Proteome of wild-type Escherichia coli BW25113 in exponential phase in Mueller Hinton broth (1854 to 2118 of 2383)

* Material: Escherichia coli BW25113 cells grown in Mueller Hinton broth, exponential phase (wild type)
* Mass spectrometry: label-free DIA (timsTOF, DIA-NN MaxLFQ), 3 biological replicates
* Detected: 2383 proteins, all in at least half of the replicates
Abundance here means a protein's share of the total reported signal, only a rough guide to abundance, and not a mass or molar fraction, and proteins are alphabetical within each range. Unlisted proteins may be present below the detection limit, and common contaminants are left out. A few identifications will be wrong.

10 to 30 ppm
gene name,description
acpS,Holo-[acyl-carrier-protein] synthase
acrR,HTH-type transcriptional regulator AcrR
adhP,"Alcohol dehydrogenase, propanol-preferring"
allE,(S)-ureidoglycine aminohydrolase
aroL,Shikimate kinase 2
arsC,Arsenate reductase
artJ,ABC transporter arginine-binding protein 1
bioH,Pimeloyl-[acyl-carrier protein] methyl ester esterase
bisC,Biotin sulfoxide reductase
bluR,HTH-type transcriptional repressor BluR
btsS,Sensor histidine kinase BtsS
btuD,Vitamin B12 import ATP-binding protein BtuD
ccmH,Cytochrome c-type biogenesis protein CcmH
cdh,CDP-diacylglycerol pyrophosphatase
cecR,HTH-type transcriptional dual regulator CecR
cedA,Cell division activator CedA
chbG,Chitooligosaccharide deacetylase ChbG
clcA,H(+)/Cl(-) exchange transporter ClcA
clpA,ATP-dependent Clp protease ATP-binding subunit ClpA
cobT,Nicotinate-nucleotide--dimethylbenzimidazole phosphoribosyltransferase
cohE,Prophage repressor CohE
cpxP,Periplasmic protein CpxP
csrD,RNase E specificity factor CsrD
cueR,HTH-type transcriptional regulator CueR
dam,DNA adenine methylase
dcm,DNA-cytosine methyltransferase
ddpA,"Probable D,D-dipeptide-binding periplasmic protein DdpA"
decR,DNA-binding transcriptional activator DecR
dgcE,Probable diguanylate cyclase DgcE
digH,Glycosyl hydrolase DigH
dmlA,D-malate dehydrogenase [decarboxylating]
dnaQ,DNA polymerase III subunit epsilon
dppD,Dipeptide transport ATP-binding protein DppD
dppF,Dipeptide transport ATP-binding protein DppF
dsbD,Thiol:disulfide interchange protein DsbD
dusC,tRNA-dihydrouridine(16) synthase
efeB,Deferrochelatase
entC,Isochorismate synthase EntC
epmC,Elongation factor P lysine hydroxylase
eptB,Kdo(2)-lipid A phosphoethanolamine 7''-transferase
eutM,Bacterial microcompartment shell protein EutM
evgA,DNA-binding transcriptional activator EvgA
fdhD,Sulfur carrier protein FdhD
feoA,Fe(2+) transport protein A
fepB,Ferric enterobactin-binding periplasmic protein FepB
fetB,Probable iron export permease protein FetB
fhuA,Ferrichrome outer membrane transporter/phage receptor
fhuC,Iron(3+)-hydroxamate import ATP-binding protein FhuC
flhC,Flagellar transcriptional regulator FlhC
fliE,Flagellar hook-basal body complex protein FliE
fliT,Flagellar protein FliT
flk,Flagellar regulator flk
focA,Formate channel FocA
folM,Dihydromonapterin reductase
frdD,Fumarate reductase subunit D
frlR,Probable fructoselysine utilization operon transcriptional repressor
ftnB,Bacterial non-heme ferritin-like protein
fucA,L-fuculose phosphate aldolase
fumB,"Fumarate hydratase class I, anaerobic"
galS,HTH-type transcriptional regulator GalS
ggaR,HTH-type transcriptional regulator GgaR
glaH,Glutarate 2-hydroxylase
glnD,Bifunctional uridylyltransferase/uridylyl-removing enzyme
gntT,High-affinity gluconate transporter
gsiB,Glutathione-binding protein GsiB
hda,DnaA regulatory inactivator Hda
hipA,Serine/threonine-protein kinase toxin HipA
holA,DNA polymerase III subunit delta
holB,DNA polymerase III subunit delta'
holC,DNA polymerase III subunit chi
hrpB,ATP-dependent RNA helicase HrpB
htrL,Protein HtrL
hyaA,Hydrogenase-1 small chain
hybE,Hydrogenase-2 operon protein HybE
hycI,Hydrogenase 3 maturation protease
hypB,Hydrogenase maturation factor HypB
iaaA,Isoaspartyl peptidase
iclR,Transcriptional repressor IclR
idnO,5-keto-D-gluconate 5-reductase
ilvH,Acetolactate synthase isozyme 3 small subunit
intA,Prophage integrase IntA
intS,Prophage integrase IntS
iraP,Anti-adapter protein IraP
kch,Voltage-gated potassium channel Kch
kdpD,Sensor protein KdpD
kup,Low affinity potassium transport system protein Kup
lapA,Lipopolysaccharide assembly protein A
letB,Lipophilic envelope-spanning tunnel protein B
leuB,3-isopropylmalate dehydrogenase
leuC,3-isopropylmalate dehydratase large subunit
lpxK,Tetraacyldisaccharide 4'-kinase
lsrF,"3-hydroxy-5-phosphonooxypentane-2,4-dione thiolase"
lsrR,Transcriptional regulator LsrR
malG,Maltose/maltodextrin transport system permease protein MalG
malI,Maltose regulon regulatory protein MalI
malS,Periplasmic alpha-amylase
mazE,Antitoxin MazE
mazG,Nucleoside triphosphate pyrophosphohydrolase
mdlB,Multidrug resistance-like ATP-binding protein MdlB
mdtA,Multidrug resistance protein MdtA
mdtE,Multidrug resistance protein MdtE
menA,"1,4-dihydroxy-2-naphthoate octaprenyltransferase"
menE,2-succinylbenzoate--CoA ligase
mepH,Murein DD-endopeptidase MepH
mepK,"Peptidoglycan L,D-endopeptidase MepK"
mepM,Murein DD-endopeptidase MepM
mepS,Murein DD-endopeptidase MepS/Murein LD-carboxypeptidase
mliC,Membrane-bound lysozyme inhibitor of C-type lysozyme
mmuM,Homocysteine S-methyltransferase
mngR,Mannosyl-D-glycerate transport/metabolism system repressor MngR
moaA,"GTP 3',8-cyclase"
mutL,DNA mismatch repair protein MutL
mutY,Adenine DNA glycosylase
nadA,Quinolinate synthase
nadK,NAD kinase
nadR,Trifunctional NAD biosynthesis/regulator protein NadR
nfi,Endonuclease V
nfrA,Bacteriophage adsorption protein A
nhaR,Transcriptional activator protein NhaR
nnr,Bifunctional NAD(P)H-hydrate repair enzyme Nnr
nth,Endonuclease III
nudK,GDP-mannose pyrophosphatase
ogt,Methylated-DNA--protein-cysteine methyltransferase
otnI,2-oxo-tetronate isomerase
otsA,Trehalose-6-phosphate synthase
paaK,Phenylacetate-coenzyme A ligase
pabB,Aminodeoxychorismate synthase component 1
patA,Putrescine aminotransferase
patD,Gamma-aminobutyraldehyde dehydrogenase
patZ,Peptidyl-lysine N-acetyltransferase PatZ
pdeB,Probable cyclic di-GMP phosphodiesterase PdeB
pdeK,Probable cyclic di-GMP phosphodiesterase PdeK
pdeN,Probable cyclic di-GMP phosphodiesterase PdeN
pgpC,Phosphatidylglycerophosphatase C
phoB,Phosphate regulon transcriptional regulatory protein PhoB
pliG,Inhibitor of g-type lysozyme
pqiC,Intermembrane transport lipoprotein PqiC
pqqU,Pyrroloquinoline quinone transporter
preA,NAD-dependent dihydropyrimidine dehydrogenase subunit PreA
prkB,Probable phosphoribulokinase
prpD,2-methylcitrate dehydratase
pspB,Phage shock protein B
pspF,Psp operon transcriptional activator
pstA,Phosphate transport system permease protein PstA
punC,Purine nucleoside transporter
purK,N5-carboxyaminoimidazole ribonucleotide synthase
pxpC,5-oxoprolinase subunit C
qorB,Quinone oxidoreductase 2
racC,Protein RacC
radD,Putative DNA repair helicase RadD
ravA,Regulatory ATPase RavA
rdsA,Ribosomal RNA dihydrouridine synthase
recB,RecBCD enzyme subunit RecB
recC,RecBCD enzyme subunit RecC
recF,DNA replication and repair protein RecF
recN,DNA repair protein RecN
relE,mRNA interferase toxin RelE
rimL,Ribosomal-protein-serine acetyltransferase
rlmC,23S rRNA (uracil(747)-C(5))-methyltransferase RlmC
rluA,Dual-specificity RNA pseudouridine synthase RluA
rluE,Ribosomal large subunit pseudouridine synthase E
rnhA,Ribonuclease HI
rseA,Anti-sigma-E factor RseA
rsmD,Ribosomal RNA small subunit methyltransferase D
rssA,NTE family protein RssA
rssB,Regulator of RpoS
ruvA,Holliday junction branch migration complex subunit RuvA
sapF,Putrescine export system ATP-binding protein SapF
sbmA,Peptide antibiotic transporter SbmA
sbmC,DNA gyrase inhibitor
sbp,Sulfate-binding protein
selU,tRNA 2-selenouridine synthase
sfsA,Sugar fermentation stimulation protein A
sixA,Phosphohistidine phosphatase SixA
slt,Soluble lytic murein transglycosylase
srkA,Stress response kinase A
sufB,Iron-sulfur cluster assembly protein SufB
sufD,Iron-sulfur cluster assembly protein SufD
sufE,Cysteine desulfuration protein SufE
syd,Protein Syd
tadA,tRNA-specific adenosine deaminase
tatD,3'-5' ssDNA/RNA exonuclease TatD
tesA,Thioesterase 1/protease 1/lysophospholipase L1
treR,HTH-type transcriptional regulator TreR
trmO,tRNA (adenine(37)-N6)-methyltransferase
trpE,Anthranilate synthase component 1
ttdA,L(+)-tartrate dehydratase subunit alpha
ttdB,L(+)-tartrate dehydratase subunit beta
tusC,Protein TusC
uacR,Putative uric acid sigma-54-dependent transcriptional regulator UacR
ubiA,4-hydroxybenzoate octaprenyltransferase
ubiT,Ubiquinone biosynthesis accessory factor UbiT
ubiX,Flavin prenyltransferase UbiX
uhpA,Transcriptional regulatory protein UhpA
uxuR,Uxu operon transcriptional regulator
waaL,O-antigen ligase
waaO,Lipopolysaccharide glucosyltransferase WaaO
xylF,D-xylose-binding periplasmic protein
xynR,HTH-type transcriptional regulator XynR
yacG,DNA gyrase inhibitor YacG
yafJ,Putative glutamine amidotransferase YafJ
yafV,Omega-amidase YafV
yajI,Uncharacterized lipoprotein YajI
ybaV,Uncharacterized protein YbaV
ybhB,UPF0098 protein YbhB
ybhL,Inner membrane protein YbhL
ybjT,Putative NAD(P)-binding protein YbjT
yccA,Modulator of FtsH protease YccA
ycfS,"Probable L,D-transpeptidase YcfS"
ycgM,Oxaloacetate tautomerase YcgM
yciU,Putative double-stranded DNA mimic protein YciU
ycjF,UPF0283 membrane protein YcjF
ycjG,L-Ala-D/L-Glu epimerase
ydbH,Probable phospholipid transport protein YdbH
ydcH,Uncharacterized protein YdcH
ydcS,Bifunctional polyhydroxybutyrate synthase / ABC transporter periplasmic binding protein
ydgJ,Uncharacterized oxidoreductase YdgJ
ydhJ,Uncharacterized protein YdhJ
yebV,Uncharacterized protein YebV
yedI,Inner membrane protein YedI
yefM,Antitoxin YefM
yegU,Uncharacterized protein YegU
yehZ,Glycine betaine-binding protein YehZ
yeiE,Uncharacterized HTH-type transcriptional regulator YeiE
yeiQ,Uncharacterized oxidoreductase YeiQ
yfhG,Uncharacterized protein YfhG
yfhH,Uncharacterized HTH-type transcriptional regulator YfhH
yfjD,UPF0053 inner membrane protein YfjD
ygaC,Uncharacterized protein YgaC
ygaV,HTH-type transcriptional regulator YgaV
ygbI,Uncharacterized HTH-type transcriptional regulator YgbI
ygeA,Broad specificity amino-acid racemase YgeA
ygeR,Uncharacterized lipoprotein YgeR
yghA,Uncharacterized oxidoreductase YghA
yghB,Inner membrane protein YghB
yheT,Putative esterase YheT
yhfZ,Uncharacterized protein YhfZ
yhhM,Uncharacterized protein YhhM
yhhW,"Quercetin 2,3-dioxygenase"
yhjC,Uncharacterized HTH-type transcriptional regulator YhjC
yhjD,Inner membrane protein YhjD
yieE,Uncharacterized protein YieE
yihG,1-acylglycerol-3-phosphate O-acyltransferase YihG
yihL,Uncharacterized HTH-type transcriptional regulator YihL
yjgR,Uncharacterized protein YjgR
yjjJ,Toxin YjjJ
yjjV,Uncharacterized metal-dependent hydrolase YjjV
ymdB,O-acetyl-ADP-ribose deacetylase
ymgG,UPF0757 protein YmgG
ynaI,Low conductance mechanosensitive channel YnaI
ynhG,"Probable L,D-transpeptidase YnhG"
yniA,Probable ketoamine kinase YniA
ynjE,Thiosulfate sulfurtransferase YnjE
yoaE,UPF0053 inner membrane protein YoaE
yobA,Protein YobA
yobH,Uncharacterized protein YobH
ypdB,Transcriptional regulatory protein YpdB
ypfH,Esterase YpfH
yqeB,Uncharacterized protein YqeB
yqeG,Inner membrane transport protein YqeG
ysgA,Putative carboxymethylenebutenolidase
ytjB,Probable inner membrane protein Smp
zntR,HTH-type transcriptional regulator ZntR
znuC,Zinc import ATP-binding protein ZnuC
zraR,Transcriptional regulatory protein ZraR